Amoxicillin versus vehicle: distal small intestine luminal metabolites in C57BL/6 mice

C57BL/6 mice drank water containing amoxicillin, a broad-spectrum aminopenicillin, or vehicle for 24 h, after which luminal contents of the distal small intestine (ileum) were collected. Metabolites were profiled by untargeted reversed-phase LC-MS/MS in positive ion mode. The distal small intestine hosts a denser microbiota than upstream segments and is where much bacterial bile acid and nutrient processing begins.

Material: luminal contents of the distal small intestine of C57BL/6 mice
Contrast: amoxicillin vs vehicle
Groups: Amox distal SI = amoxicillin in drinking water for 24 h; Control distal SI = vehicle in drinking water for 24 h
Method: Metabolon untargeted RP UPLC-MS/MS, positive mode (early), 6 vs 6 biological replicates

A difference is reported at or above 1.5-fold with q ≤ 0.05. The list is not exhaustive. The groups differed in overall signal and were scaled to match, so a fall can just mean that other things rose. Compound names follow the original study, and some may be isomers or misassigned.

Of 276 compounds tested, 41 were higher and 66 lower in “Amox distal SI” than in “Control distal SI”.

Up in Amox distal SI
Nicotinamide: 170×, 6/6 agree, q=6e-11; Urea: 170×, 6/6 agree, q=6e-07; Nicotinamide N-oxide: 32×, 6/6 agree, q=8e-06; Feruloylputrescine: 13×, 6/6 agree, q=3e-06; 3-Methylcytidine: 13×, 6/6 agree, q=3e-05; Trimethylamine N-oxide: 11×, 6/6 agree, q=0.0002; 1-Methyladenosine: 10×, 6/6 agree, q=1e-06; N1,N10-Dicoumaroylspermidine: 9.8×, 6/6 agree, q=0.0003; N-Acetylneuraminic acid: 8.1×, 6/6 agree, q=0.0005; Diacetylchitobiose: 7.3×, 6/6 agree, q=1e-06; Creatinine: 7×, 6/6 agree, q=0.004; CAR 6:0;DC: 6.8×, 6/6 agree, q=0.0003; N2,N2-Dimethylguanosine: 6.6×, 6/6 agree, q=0.0001; 1-Methylinosine: 6.5×, 5/6 agree, q=0.02; N,N,N-Trimethyl-alanylproline betaine: 6.1×, 6/6 agree, q=0.002; Deoxymugineic acid: 5.6×, 6/6 agree, q=0.003; 5'-Methylthioadenosine: 5.3×, 6/6 agree, q=0.0003; Galactosylhydroxylysine: 5.2×, 6/6 agree, q=0.0005; N,N-Dimethyl-Pro-Pro: 5.1×, 6/6 agree, q=0.003; Hercynine (tentative): 4.7×, 6/6 agree, q=0.008; Anthranilic acid: 4.7×, 6/6 agree, q=6e-06; Nicotianamine: 4.4×, 6/6 agree, q=0.01; Cyclo(His-Pro): 3.8×, 6/6 agree, q=0.002; N1,N8-Diacetylspermidine (tentative): 3.4×, 6/6 agree, q=0.02; 6-Hydroxydaidzein: 3.3×, 6/6 agree, q=0.0006; 1-Methylnicotinamide: 3.1×, 5/6 agree, q=0.01.
5-Hydroxyindoleacetic acid: 3×, 6/6 agree, q=0.02; Urocanic acid: 3×, 6/6 agree, q=0.001; CAR 5:0;DC: 2.9×, 6/6 agree, q=0.007; Betonicine: 2.9×, 6/6 agree, q=0.009; cis-Urocanic acid: 2.8×, 6/6 agree, q=0.001; 4-Guanidinobutanoic acid: 2.7×, 6/6 agree, q=0.02; 1-Methyl-5-imidazoleacetic acid: 2.6×, 6/6 agree, q=0.003; N1-Methyl-4-pyridone-3-carboxamide: 2.6×, 6/6 agree, q=0.002; N1-Methyl-2-pyridone-5-carboxamide: 2.6×, 6/6 agree, q=0.004; Argininic acid (tentative): 2.6×, 6/6 agree, q=0.007; N-Acetylproline: 2.5×, 6/6 agree, q=0.02; 2-Oxoarginine (tentative): 2.5×, 6/6 agree, q=0.02; Dimethylguanidino valeric acid (tentative): 2.5×, 5/6 agree, q=0.05; Succinylcarnitine: 2.5×, 6/6 agree, q=0.0004; N-Acetylagmatine: 2.4×, 5/6 agree, q=0.05.

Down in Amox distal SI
Nicotinic acid: 59×, 6/6 agree, q=6e-07; Cystine: 19×, 6/6 agree, q=0.0007; dCMP: 18×, 6/6 agree, q=0.0002; dAMP: 11×, 6/6 agree, q=0.002; Phosphocholine: 10×, 6/6 agree, q=0.0005; Sarcosine: 9.4×, 6/6 agree, q=7e-05; Cytosine: 9.2×, 6/6 agree, q=5e-06; Cysteinylglycine disulfide (tentative): 8.9×, 6/6 agree, q=1e-06; Taurine: 7.8×, 6/6 agree, q=6e-05; Dipicolinic acid: 7.2×, 6/6 agree, q=0.004; AMP: 6.7×, 6/6 agree, q=6e-05; N-Acetylglutamic acid: 5.5×, 6/6 agree, q=0.0003; Thioproline: 5.4×, 6/6 agree, q=0.002; 1-Methyladenine: 5.2×, 6/6 agree, q=0.001; Phosphate: 5×, 6/6 agree, q=0.003; Diaminopimelic acid: 4.5×, 6/6 agree, q=0.0001; Citrulline: 4.5×, 6/6 agree, q=1e-05; 3-Ureidopropionic acid: 4.5×, 6/6 agree, q=0.001; N-Acetylhistamine: 4.1×, 6/6 agree, q=0.003; CAR 4:0: 4×, 6/6 agree, q=0.004; CMP: 3.9×, 6/6 agree, q=0.0006; 2,8-Quinolinediol: 3.8×, 6/6 agree, q=0.04; Glycylleucine: 3.8×, 6/6 agree, q=0.0006.
Glycerol 3-phosphate: 3.7×, 6/6 agree, q=0.0005; UMP: 3.7×, 6/6 agree, q=0.0002; Glycerophosphoethanolamine: 3.4×, 6/6 agree, q=0.0002; Pantothenic acid: 3.3×, 6/6 agree, q=0.001; Phosphoethanolamine: 3.3×, 6/6 agree, q=0.02; Glycylvaline: 3.2×, 6/6 agree, q=0.0007; CAR 3:0: 2.9×, 6/6 agree, q=0.0005; Glycylisoleucine: 2.9×, 6/6 agree, q=0.003; 1-Pyrroline-5-carboxylic acid: 2.8×, 5/6 agree, q=0.03; Glycerophosphocholine: 2.8×, 6/6 agree, q=0.002; Ala-Leu-Ala: 2.7×, 6/6 agree, q=0.03; Glutaminylleucine: 2.6×, 6/6 agree, q=0.008; Prolylalanine: 2.6×, 6/6 agree, q=0.003; 5-Methylcytosine: 2.5×, 6/6 agree, q=0.0003; Histidylalanine: 2.4×, 6/6 agree, q=0.003; Lysylalanine: 2.4×, 6/6 agree, q=0.007; gamma-Glutamylcysteine: 2.4×, 6/6 agree, q=0.005; Glycerophosphoglycerol: 2.3×, 6/6 agree, q=0.0003; N-Acetylcadaverine: 2.3×, 6/6 agree, q=0.02; Lys-Leu: 2.2×, 6/6 agree, q=0.007; gamma-Glutamylcitrulline (tentative): 2.2×, 5/6 agree, q=0.01; N-Acetylcitrulline: 2.2×, 6/6 agree, q=0.01; Ergothioneine: 2.1×, 6/6 agree, q=0.001.
Pyridoxal: 2.1×, 6/6 agree, q=0.04; alpha-Glutamylglutamic acid: 2.1×, 6/6 agree, q=0.003; Valylglutamine: 2×, 6/6 agree, q=0.01; o-Tyrosine: 2×, 6/6 agree, q=0.02; Xanthine: 1.9×, 6/6 agree, q=0.01; Riboflavin: 1.9×, 6/6 agree, q=0.01; Prolylglycine: 1.9×, 6/6 agree, q=0.003; Cytidine: 1.8×, 6/6 agree, q=0.006; Alanyllysine: 1.8×, 6/6 agree, q=0.02; Adenine: 1.8×, 6/6 agree, q=0.006; Methionine sulfone: 1.7×, 5/6 agree, q=0.04; 3-Methylhistidine: 1.7×, 6/6 agree, q=0.02; CAR 5:0: 1.7×, 6/6 agree, q=0.004; Guanine: 1.7×, 6/6 agree, q=0.03; 2-Hydroxyquinoline: 1.7×, 6/6 agree, q=0.02; N-Acetylasparagine: 1.7×, 6/6 agree, q=0.03; Pyridoxamine: 1.7×, 6/6 agree, q=0.008; Glutamine: 1.6×, 6/6 agree, q=0.03; CAR 4:0;OH: 1.6×, 6/6 agree, q=0.04; Oxindolylalanine: 1.6×, 5/6 agree, q=0.03.

Compounds that bacteria normally consume or convert accumulate: nicotinamide and urea rise over a hundredfold, and plant-derived compounds such as feruloylputrescine, dicoumaroylspermidine, nicotianamine and deoxymugineic acid increase. Trimethylamine N-oxide, which gut bacteria reduce, also rises, whereas nicotinic acid, diaminopimelic acid, nucleotides and dipeptides such as glycylleucine and glycylvaline fall.